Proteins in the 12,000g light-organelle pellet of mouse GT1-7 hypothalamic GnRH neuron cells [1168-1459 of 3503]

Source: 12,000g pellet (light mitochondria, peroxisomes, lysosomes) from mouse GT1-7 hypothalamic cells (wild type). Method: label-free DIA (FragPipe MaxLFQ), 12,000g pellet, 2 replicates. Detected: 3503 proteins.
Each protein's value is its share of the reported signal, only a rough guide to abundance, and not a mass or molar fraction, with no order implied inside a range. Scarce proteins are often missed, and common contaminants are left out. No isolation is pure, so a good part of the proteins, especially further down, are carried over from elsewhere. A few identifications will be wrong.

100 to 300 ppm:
Acadl Long-chain specific acyl-CoA dehydrogenase, mitochondrial; usual location: mitochondrion
Acly ATP-citrate synthase; usual location: cytoplasm and cytosol
Acot7 Cytosolic acyl coenzyme A thioester hydrolase; usual location: cytoplasm and cytosol
Acot8 Acyl-coenzyme A thioesterase 8; usual location: peroxisome
Acox1 Peroxisomal acyl-coenzyme A oxidase 1; usual location: peroxisome
Acox3 Peroxisomal acyl-coenzyme A oxidase 3; usual location: peroxisome
Add1 Alpha-adducin; usual location: cytoplasm and cytoskeleton
Adrm1 Proteasomal ubiquitin receptor ADRM1; usual location: cytoplasm and nucleus
Agpat1 1-acyl-sn-glycerol-3-phosphate acyltransferase alpha; usual location: endoplasmic reticulum
Aimp2 Aminoacyl tRNA synthase complex-interacting multifunctional protein 2; usual location: cytoplasm and cytosol
Aldh16a1 Aldehyde dehydrogenase family 16 member A1
Ankrd46 Ankyrin repeat domain-containing protein 46; usual location: membrane
Ano6 Anoctamin-6; usual location: cell membrane
Anp32b Acidic leucine-rich nuclear phosphoprotein 32 family member B; usual location: nucleus
Anxa6 Annexin A6; usual location: cytoplasm and melanosome
Ap1m1 AP-1 complex subunit mu-1; usual location: Golgi and cytoplasmic vesicle
Ap3d1 AP-3 complex subunit delta-1; usual location: cytoplasm and Golgi
Ap3m1 AP-3 complex subunit mu-1; usual location: Golgi and cytoplasmic vesicle membrane
Ap3s1 AP-3 complex subunit sigma-1; usual location: Golgi and cytoplasmic vesicle membrane
App Amyloid-beta precursor protein; usual location: cell membrane and membrane
Aqp1 Aquaporin-1; usual location: cell membrane
Arfgap1 ADP-ribosylation factor GTPase-activating protein 1; usual location: cytoplasm and Golgi
Arfgap3 ADP-ribosylation factor GTPase-activating protein 3; usual location: cytoplasm and Golgi
Arhgap1 Rho GTPase-activating protein 1; usual location: cytoplasm
Arhgef7 Rho guanine nucleotide exchange factor 7; usual location: cell junction and focal adhesion
Armcx2 Armadillo repeat-containing X-linked protein 2; usual location: mitochondrion
Armcx3 Armadillo repeat-containing X-linked protein 3; usual location: mitochondrion and cytoplasm
Arpc4 Actin-related protein 2/3 complex subunit 4; usual location: cytoplasm and cytoskeleton
Arpc5 Actin-related protein 2/3 complex subunit 5; usual location: cytoplasm and cytoskeleton
Atxn2l Ataxin-2-like protein; usual location: membrane and cytoplasm
Bag2 BAG family molecular chaperone regulator 2
Bckdk Branched-chain alpha-ketoacid dehydrogenase kinase; usual location: mitochondrion
Bmp2k BMP-2-inducible protein kinase; usual location: nucleus
Bnip1 Vesicle transport protein SEC20; usual location: endoplasmic reticulum and mitochondrion
Cad Multifunctional protein CAD; usual location: cytoplasm and nucleus
Capn2 Calpain-2 catalytic subunit; usual location: cytoplasm and cell membrane
Capn6 Calpain-6; usual location: cytoplasm and perinuclear region
Cask Peripheral plasma membrane protein CASK; usual location: nucleus and cytoplasm
Cbr1 Carbonyl reductase [NADPH] 1; usual location: cytoplasm
Cd47 Leukocyte surface antigen CD47; usual location: cell membrane
Cfl2 Cofilin-2; usual location: nucleus and cytoplasm
Chid1 Chitinase domain-containing protein 1; usual location: secreted and lysosome
Ckap5 Cytoskeleton-associated protein 5; usual location: cytoplasm and cytoskeleton
Clpb Mitochondrial disaggregase; usual location: mitochondrion
Cmc1 COX assembly mitochondrial protein homolog; usual location: mitochondrion
Cnpy3 Protein canopy homolog 3; usual location: endoplasmic reticulum
Cnpy4 Protein canopy homolog 4; usual location: secreted
Cope Coatomer subunit epsilon; usual location: cytoplasm and Golgi
Cops4 COP9 signalosome complex subunit 4; usual location: cytoplasm and nucleus
Cops6 COP9 signalosome complex subunit 6; usual location: cytoplasm and nucleus
Cpt2 Carnitine O-palmitoyltransferase 2, mitochondrial; usual location: mitochondrion
Csde1 Cold shock domain-containing protein E1; usual location: cytoplasm and stress granule
Csrp1 Cysteine and glycine-rich protein 1; usual location: nucleus
Csrp2 Cysteine and glycine-rich protein 2; usual location: nucleus
Ctbp1 C-terminal-binding protein 1; usual location: cytoplasm and nucleus
Cx3cl1 Fractalkine; usual location: cell membrane and secreted
Cyb5a Cytochrome b5; usual location: endoplasmic reticulum and microsome membrane
Dag1 Dystroglycan 1; usual location: secreted and extracellular space
Daglb Diacylglycerol lipase-beta; usual location: cell membrane
Dctn1 Dynactin subunit 1; usual location: cytoplasm and cytoskeleton
Ddrgk1 DDRGK domain-containing protein 1; usual location: endoplasmic reticulum
Decr2 Peroxisomal 2,4-dienoyl-CoA reductase [(3E)-enoyl-CoA-producing]; usual location: peroxisome
Dnaja2 DnaJ homolog subfamily A member 2; usual location: membrane
Dnajc11 DnaJ homolog subfamily C member 11; usual location: mitochondrion
Dnph1 5-hydroxymethyl-dUMP N-hydrolase; usual location: cytoplasm and nucleus
Dock7 Dedicator of cytokinesis protein 7; usual location: cell projection and axon
Dpysl2 Dihydropyrimidinase-related protein 2; usual location: cytoplasm and cytosol
Eci1 Enoyl-CoA delta isomerase 1, mitochondrial; usual location: mitochondrion
Edf1 Endothelial differentiation-related factor 1; usual location: cytoplasm and nucleus
Efnb1 Ephrin-B1; usual location: cell membrane and membrane raft
Eif2a Eukaryotic translation initiation factor 2A
Eif4a3 Eukaryotic initiation factor 4A-III; usual location: nucleus and cytoplasm
Eif4g2 Eukaryotic translation initiation factor 4 gamma 2
Eif4h Eukaryotic translation initiation factor 4H; usual location: cytoplasm and perinuclear region
Eif5 Eukaryotic translation initiation factor 5; usual location: cytoplasm
Eif5a Eukaryotic translation initiation factor 5A-1; usual location: cytoplasm and nucleus
Eif5b Eukaryotic translation initiation factor 5B; usual location: cytoplasm
Emc10 ER membrane protein complex subunit 10; usual location: secreted and endoplasmic reticulum
Enah Protein enabled homolog; usual location: cytoplasm and cytoskeleton
Ergic2 Endoplasmic reticulum-Golgi intermediate compartment protein 2; usual location: endoplasmic reticulum and Golgi
Ergic3 Endoplasmic reticulum-Golgi intermediate compartment protein 3; usual location: endoplasmic reticulum and Golgi
Erlin1 Erlin-1; usual location: endoplasmic reticulum
Ermp1 Endoplasmic reticulum metallopeptidase 1; usual location: endoplasmic reticulum
Etf1 Eukaryotic peptide chain release factor subunit 1; usual location: cytoplasm
Exoc8 Exocyst complex component 8; usual location: cytoplasm and perinuclear region
Faf1 FAS-associated factor 1; usual location: nucleus
FAM120A Constitutive coactivator of PPAR-gamma-like protein 1; usual location: cytoplasm and cell membrane
Far1 Fatty acyl-CoA reductase 1; usual location: peroxisome
Farsa Phenylalanine--tRNA ligase alpha subunit; usual location: cytoplasm
Fbl rRNA 2'-O-methyltransferase fibrillarin; usual location: nucleus and nucleolus
Fdxr NADPH:adrenodoxin oxidoreductase, mitochondrial; usual location: mitochondrion
Fndc3b Fibronectin type III domain-containing protein 3B; usual location: membrane
Fras1 Extracellular matrix organizing protein FRAS1; usual location: cell membrane
Gars1 Glycine--tRNA ligase; usual location: cytoplasm and mitochondrion
Git2 ARF GTPase-activating protein GIT2
Gk Glycerol kinase; usual location: mitochondrion and nucleus
Gnai3 Guanine nucleotide-binding protein G(i) subunit alpha-3; usual location: cytoplasm and cell membrane
Gns N-acetylglucosamine-6-sulfatase; usual location: lysosome
Golga2 Golgin subfamily A member 2; usual location: Golgi and endoplasmic reticulum
Golga4 Golgin subfamily A member 4; usual location: cytoplasm and Golgi
Gpc1 Glypican-1; usual location: cell membrane and endosome
Grsf1 G-rich sequence factor 1; usual location: mitochondrion
Gsk3b Glycogen synthase kinase-3 beta; usual location: cytoplasm and nucleus
Gsn Gelsolin; usual location: cytoplasm and cytoskeleton
Gstp1 Glutathione S-transferase P 1; usual location: cytoplasm and mitochondrion
H1-0 Histone H1.0; usual location: nucleus and chromosome
H2-DMb1 Class II histocompatibility antigen, M beta 1 chain; usual location: late endosome membrane and lysosome
Hax1 HCLS1-associated protein X-1; usual location: mitochondrion and endoplasmic reticulum
Hibch 3-hydroxyisobutyryl-CoA hydrolase, mitochondrial; usual location: mitochondrion
Hmgcl Hydroxymethylglutaryl-CoA lyase, mitochondrial; usual location: mitochondrion and peroxisome
Hmgn1 Non-histone chromosomal protein HMG-14; usual location: nucleus and cytoplasm
Hnrnpab Heterogeneous nuclear ribonucleoprotein A/B; usual location: nucleus and cytoplasm
Hnrnpc Heterogeneous nuclear ribonucleoproteins C1/C2; usual location: nucleus
Hsdl2 Hydroxysteroid dehydrogenase-like protein 2; usual location: peroxisome and mitochondrion
Iars1 Isoleucine--tRNA ligase, cytoplasmic; usual location: cytoplasm and cytosol
Iars2 Isoleucine--tRNA ligase, mitochondrial; usual location: mitochondrion
Igf2bp1 Insulin-like growth factor 2 mRNA-binding protein 1; usual location: nucleus and cytoplasm
Igsf8 Immunoglobulin superfamily member 8; usual location: cell membrane
Ilf2 Interleukin enhancer-binding factor 2; usual location: nucleus and nucleolus
Ilf3 Interleukin enhancer-binding factor 3; usual location: nucleus and nucleolus
Ilvbl 2-hydroxyacyl-CoA lyase 2; usual location: endoplasmic reticulum
Impdh2 Inosine-5'-monophosphate dehydrogenase 2; usual location: cytoplasm and nucleus
Itga6 Integrin alpha-6; usual location: cell membrane
Itga7 Integrin alpha-7; usual location: membrane
Jam3 Junctional adhesion molecule C; usual location: cell membrane and cell junction
Kif2a Kinesin-like protein KIF2A; usual location: cytoplasm and cytoskeleton
Kpna2 Importin subunit alpha-1; usual location: cytoplasm and nucleus
Lactb Serine beta-lactamase-like protein LACTB, mitochondrial; usual location: mitochondrion
Lclat1 Lysocardiolipin acyltransferase 1; usual location: endoplasmic reticulum
Lgals9 Galectin-9; usual location: cytoplasm and nucleus
Lig1 DNA ligase 1; usual location: nucleus
Lims1 LIM and senescent cell antigen-like-containing domain protein 1; usual location: cell junction and focal adhesion
Lnpk Endoplasmic reticulum junction formation protein lunapark; usual location: endoplasmic reticulum
Lsg1 Large subunit GTPase 1 homolog; usual location: cytoplasm and endoplasmic reticulum
Man2b1 Lysosomal alpha-mannosidase; usual location: lysosome
Map1b Microtubule-associated protein 1B; usual location: cytoplasm and cytoskeleton
Map7d1 MAP7 domain-containing protein 1; usual location: cytoplasm and cytoskeleton
Marchf5 E3 ubiquitin-protein ligase MARCHF5; usual location: mitochondrion and endoplasmic reticulum
Mars1 Methionine--tRNA ligase, cytoplasmic; usual location: cytoplasm and cytosol
Mical1 [F-actin]-monooxygenase MICAL1; usual location: cytoplasm and cytoskeleton
Micu2 Calcium uptake protein 2, mitochondrial; usual location: mitochondrion
Mpc1 Mitochondrial pyruvate carrier 1; usual location: mitochondrion
Mrpl11 Large ribosomal subunit protein uL11m; usual location: mitochondrion
Mrpl15 Large ribosomal subunit protein uL15m; usual location: mitochondrion
Mrpl18 Large ribosomal subunit protein uL18m; usual location: mitochondrion
Mrpl21 Large ribosomal subunit protein bL21m; usual location: mitochondrion
Mrpl28 Large ribosomal subunit protein bL28m; usual location: mitochondrion
Mrpl33 Large ribosomal subunit protein bL33m; usual location: mitochondrion
Mrpl39 Large ribosomal subunit protein mL39; usual location: mitochondrion
Mrpl41 Large ribosomal subunit protein mL41; usual location: mitochondrion
Mrpl45 Large ribosomal subunit protein mL45; usual location: mitochondrion
Mrpl46 Large ribosomal subunit protein mL46; usual location: mitochondrion
Mrpl47 Large ribosomal subunit protein uL29m; usual location: mitochondrion
Mrpl51 Large ribosomal subunit protein mL51; usual location: mitochondrion
Mrps23 Small ribosomal subunit protein mS23; usual location: mitochondrion
Mrps28 Small ribosomal subunit protein bS1m; usual location: mitochondrion
Mrps6 Small ribosomal subunit protein bS6m; usual location: mitochondrion
Mrps7 Small ribosomal subunit protein uS7m; usual location: mitochondrion
Mtap S-methyl-5'-thioadenosine phosphorylase; usual location: cytoplasm and nucleus
Myo1a Unconventional myosin-Ia
Myo1d Unconventional myosin-Id; usual location: cytoplasm and perikaryon
Napg Gamma-soluble NSF attachment protein; usual location: membrane and Golgi
Nasp Nuclear autoantigenic sperm protein; usual location: cytoplasm and nucleus
Nckap1 Nck-associated protein 1; usual location: cell membrane and cell projection
Ndufa1 NADH dehydrogenase [ubiquinone] 1 alpha subcomplex subunit 1; usual location: mitochondrion
Ndufa3 NADH dehydrogenase [ubiquinone] 1 alpha subcomplex subunit 3; usual location: mitochondrion
Ndufs4 NADH dehydrogenase [ubiquinone] iron-sulfur protein 4, mitochondrial; usual location: mitochondrion
Necap2 Adaptin ear-binding coat-associated protein 2; usual location: cytoplasmic vesicle and clathrin-coated vesicle membrane
Neu1 Sialidase-1; usual location: lysosome and cell membrane
Nisch Nischarin; usual location: cell membrane and cytoplasm
Nmt1 Glycylpeptide N-tetradecanoyltransferase 1; usual location: cytoplasm and cytosol
Nploc4 Nuclear protein localization protein 4 homolog; usual location: cytoplasm and cytosol
Npnt Nephronectin; usual location: secreted and extracellular space
Nsfl1c NSFL1 cofactor p47; usual location: nucleus and Golgi
Osbp Oxysterol-binding protein 1; usual location: cytoplasm and cytosol
Osbpl8 Oxysterol-binding protein-related protein 8; usual location: endoplasmic reticulum and nucleus
Ostc Oligosaccharyltransferase complex subunit OSTC; usual location: endoplasmic reticulum and membrane
Ostf1 Osteoclast-stimulating factor 1; usual location: cytoplasm
Ostm1 Osteopetrosis-associated transmembrane protein 1; usual location: lysosome
Otub1 Ubiquitin thioesterase OTUB1; usual location: cytoplasm
Oxa1l Mitochondrial inner membrane protein OXA1L; usual location: mitochondrion
P2rx4 P2X purinoceptor 4; usual location: cell membrane and lysosome
Pacsin2 Protein kinase C and casein kinase substrate in neurons protein 2; usual location: cytoplasm and cytoskeleton
Pak4 Serine/threonine-protein kinase PAK 4; usual location: cytoplasm
Pcna Proliferating cell nuclear antigen; usual location: nucleus
Pdlim1 PDZ and LIM domain protein 1; usual location: cytoplasm and cytoskeleton
Pi4k2a Phosphatidylinositol 4-kinase type 2-alpha; usual location: Golgi and membrane raft
Pip4k2c Phosphatidylinositol 5-phosphate 4-kinase type-2 gamma; usual location: endoplasmic reticulum and cytoplasm
Pip4p2 Type 2 phosphatidylinositol 4,5-bisphosphate 4-phosphatase; usual location: late endosome membrane and lysosome
Pkp2 Plakophilin-2; usual location: nucleus and cell junction
Plpp3 Phospholipid phosphatase 3; usual location: cell membrane and basolateral cell membrane
Poglut1 Protein O-glucosyltransferase 1; usual location: endoplasmic reticulum
Ppfibp1 Liprin-beta-1; usual location: cytoplasm and cell cortex
Ppic Peptidyl-prolyl cis-trans isomerase C; usual location: cytoplasm
Ppme1 Protein phosphatase methylesterase 1
Ppox Protoporphyrinogen oxidase; usual location: mitochondrion
Ppp1cc Serine/threonine-protein phosphatase PP1-gamma catalytic subunit; usual location: cytoplasm and nucleus
Prkaa1 5'-AMP-activated protein kinase catalytic subunit alpha-1; usual location: cytoplasm and nucleus
Prkacb cAMP-dependent protein kinase catalytic subunit beta; usual location: cytoplasm and cell membrane
Prkcsh Glucosidase 2 subunit beta; usual location: endoplasmic reticulum
Prmt1 Protein arginine N-methyltransferase 1; usual location: nucleus and nucleoplasm
Prps2 Ribose-phosphate pyrophosphokinase 2
Prrc1 Protein PRRC1; usual location: Golgi and cytoplasm
Psmb2 Proteasome subunit beta type-2; usual location: cytoplasm and nucleus
Psmd5 26S proteasome non-ATPase regulatory subunit 5
Ptdss1 Phosphatidylserine synthase 1; usual location: endoplasmic reticulum
Ptpn11 Tyrosine-protein phosphatase non-receptor type 11; usual location: cytoplasm
Ptprs Receptor-type tyrosine-protein phosphatase S; usual location: cell membrane and cell projection
Ptrh1 Probable peptidyl-tRNA hydrolase
Rabac1 Prenylated Rab acceptor protein 1; usual location: cell membrane and cytoplasm
Rai14 Ankycorbin; usual location: cytoplasm and cytoskeleton
Rangap1 Ran GTPase-activating protein 1; usual location: cytoplasm and nucleus
Rars1 Arginine--tRNA ligase, cytoplasmic; usual location: cytoplasm and cytosol
Rbm39 RNA-binding protein 39; usual location: nucleus
Rbms2 RNA-binding motif, single-stranded-interacting protein 2; usual location: nucleus
Rbx1 E3 ubiquitin-protein ligase RBX1; usual location: cytoplasm and nucleus
Rdh11 Retinol dehydrogenase 11; usual location: endoplasmic reticulum
Reps1 RalBP1-associated Eps domain-containing protein 1; usual location: membrane and clathrin-coated pit
Rhot2 Mitochondrial Rho GTPase 2; usual location: mitochondrion
Rhox5 Homeobox protein Rhox5; usual location: nucleus
Rock2 Rho-associated protein kinase 2; usual location: cytoplasm and cell membrane
Rpa3 Replication protein A 14 kDa subunit; usual location: nucleus
Rps27l Small ribosomal subunit protein eS27-like
Rps6ka3 Ribosomal protein S6 kinase alpha-3; usual location: nucleus and cytoplasm
Sars1 Serine--tRNA ligase, cytoplasmic; usual location: cytoplasm and nucleus
Sart3 Spliceosome associated factor 3, U4/U6 recycling protein; usual location: nucleus and nucleoplasm
Sbds Ribosome maturation protein SBDS; usual location: cytoplasm and nucleus
Scamp2 Secretory carrier-associated membrane protein 2; usual location: Golgi and recycling endosome membrane
Scrib Protein scribble homolog; usual location: cell membrane and cell junction
Sdcbp Syntenin-1; usual location: cell junction and focal adhesion
Serpinb1a Leukocyte elastase inhibitor A; usual location: secreted and cytoplasm
Sf1 Splicing factor 1; usual location: nucleus
Slc39a6 Zinc transporter ZIP6; usual location: cell membrane and cell projection
Slc44a1 Choline transporter-like protein 1; usual location: cell membrane and mitochondrion
Smpdl3b Acid sphingomyelinase-like phosphodiesterase 3b; usual location: secreted and cell membrane
Snrpb Small nuclear ribonucleoprotein-associated protein B; usual location: cytoplasm and cytosol
Snrpc U1 small nuclear ribonucleoprotein C; usual location: nucleus
Snrpd1 Small nuclear ribonucleoprotein Sm D1; usual location: cytoplasm and cytosol
Snrpd2 Small nuclear ribonucleoprotein Sm D2; usual location: cytoplasm and cytosol
Snrpd3 Small nuclear ribonucleoprotein Sm D3; usual location: cytoplasm and cytosol
Snrpe Small nuclear ribonucleoprotein E; usual location: cytoplasm and cytosol
Snx1 Sorting nexin-1; usual location: endosome membrane and Golgi
Snx4 Sorting nexin-4; usual location: early endosome and early endosome membrane
Snx6 Sorting nexin-6; usual location: early endosome membrane and cytoplasmic vesicle
Sorbs3 Vinexin; usual location: cell junction and focal adhesion
Specc1 Cytospin-B; usual location: nucleus and membrane
Sppl2a Signal peptide peptidase-like 2A; usual location: late endosome membrane and lysosome
Src Proto-oncogene tyrosine-protein kinase Src; usual location: cell membrane and mitochondrion
Srsf5 Serine/arginine-rich splicing factor 5; usual location: nucleus
Steap3 Metalloreductase STEAP3; usual location: endosome membrane
Stim1 Stromal interaction molecule 1; usual location: cell membrane and endoplasmic reticulum
Surf4 Surfeit locus protein 4; usual location: endoplasmic reticulum and Golgi
Tdrkh Tudor and KH domain-containing protein; usual location: cytoplasm and mitochondrion
Tjp1 Tight junction protein 1; usual location: cell membrane and cell junction
Tmco1 Calcium load-activated calcium channel; usual location: endoplasmic reticulum and Golgi
Tmem214 Transmembrane protein 214; usual location: endoplasmic reticulum
Tmem41b Transmembrane protein 41B; usual location: endoplasmic reticulum and endomembrane system
Tmlhe Trimethyllysine dioxygenase, mitochondrial; usual location: mitochondrion
Tmsb10 Thymosin beta-10; usual location: cytoplasm and cytoskeleton
Tnpo1 Transportin-1; usual location: cytoplasm and nucleus
Tollip Toll-interacting protein; usual location: cytoplasm and endosome
Tom1 Target of Myb1 membrane trafficking protein; usual location: cytoplasm and endosome membrane
Tomm34 Mitochondrial import receptor subunit TOM34; usual location: cytoplasm and mitochondrion
Tor1aip1 Torsin-1A-interacting protein 1; usual location: nucleus
Tor1aip2 Torsin-1A-interacting protein 2; usual location: endoplasmic reticulum and nucleus
Tpp2 Tripeptidyl-peptidase 2; usual location: cytoplasm and nucleus
Trappc3 Trafficking protein particle complex subunit 3; usual location: Golgi and endoplasmic reticulum
Tsfm Elongation factor Ts, mitochondrial; usual location: mitochondrion
Ttyh3 Protein tweety homolog 3; usual location: cell membrane
Txndc12 Thioredoxin domain-containing protein 12; usual location: endoplasmic reticulum
Tyms Thymidylate synthase; usual location: nucleus and cytoplasm
Ubap2l Ubiquitin-associated protein 2-like; usual location: nucleus and chromosome
Ube2d3 Ubiquitin-conjugating enzyme E2 D3; usual location: cell membrane and endosome membrane
Ube2l3 Ubiquitin-conjugating enzyme E2 L3; usual location: nucleus and cytoplasm
Ubqln1 Ubiquilin-1; usual location: nucleus and cytoplasm
Ubqln2 Ubiquilin-2; usual location: cytoplasm and nucleus
Ubr4 E3 ubiquitin-protein ligase UBR4; usual location: cytoplasm and cytoskeleton
Ugdh UDP-glucose 6-dehydrogenase
Uqcc4 Ubiquinol-cytochrome c reductase complex assembly factor 4; usual location: mitochondrion
Use1 Vesicle transport protein USE1; usual location: endoplasmic reticulum
Uso1 General vesicular transport factor p115; usual location: cytoplasm and cytosol
Usp14 Ubiquitin carboxyl-terminal hydrolase 14; usual location: cytoplasm and cell membrane
Usp5 Ubiquitin carboxyl-terminal hydrolase 5; usual location: cytoplasm and stress granule
Vac14 Protein VAC14 homolog; usual location: endosome membrane and microsome membrane
Vamp7 Vesicle-associated membrane protein 7; usual location: cytoplasmic vesicle and secretory vesicle membrane
Vbp1 Prefoldin subunit 3; usual location: cytoplasm and nucleus
Vps26a Vacuolar protein sorting-associated protein 26A; usual location: cytoplasm and endosome membrane
Vps39 Vam6/Vps39-like protein; usual location: cytoplasm and lysosome
Wars1 Tryptophan--tRNA ligase, cytoplasmic; usual location: cytoplasm
Xpo1 Exportin-1; usual location: cytoplasm and nucleus
Ybx3 Y-box-binding protein 3; usual location: cytoplasm and nucleus
Yif1b Protein YIF1B; usual location: endoplasmic reticulum and Golgi